# ZMO1817 (FeMo cofactor biosynthesis protein NifB), Zymomonas mobilis

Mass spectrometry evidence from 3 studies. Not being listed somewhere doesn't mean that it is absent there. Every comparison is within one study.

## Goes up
  ammonium-limited shift to N2 fixation (1 h) vs ammonium-replete control at 1 h, in anaerobic minimal-medium cultures of Zymomonas mobilis ZM4 grown on glucose: 2.2-fold (n=2)
  ammonium-limited shift to N2 fixation (2 h) vs ammonium-replete control at 2 h, in anaerobic minimal-medium cultures of Zymomonas mobilis ZM4 grown on glucose: 4.6-fold (n=2)
  6 h vs first sample during ammonium-limited shift to N2 fixation, in anaerobic minimal-medium cultures of Zymomonas mobilis ZM4 grown on glucose: 4-fold (n=3)

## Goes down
  oxygen exposure for 60 min vs anaerobic time zero, in Zymomonas mobilis ZM4 cultures in minimal glucose medium: 2.4-fold (n=3)
  oxygen exposure for 120 min vs anaerobic time zero, in Zymomonas mobilis ZM4 cultures in minimal glucose medium: 3.1-fold (n=3)
  15 mM NH4Cl added for 60 min vs N2-fixing control without ammonium, in anaerobic minimal-medium cultures of Zymomonas mobilis ZM4 grown on glucose: 2.2-fold (n=2)
  15 mM NH4Cl added for 120 min vs N2-fixing control without ammonium, in anaerobic minimal-medium cultures of Zymomonas mobilis ZM4 grown on glucose: 3.7-fold (n=2)
  25% hydrolysate vs minimal medium, in Zymomonas mobilis ZM4 cultures grown anaerobically: quantified only in Minimal medium (n=3)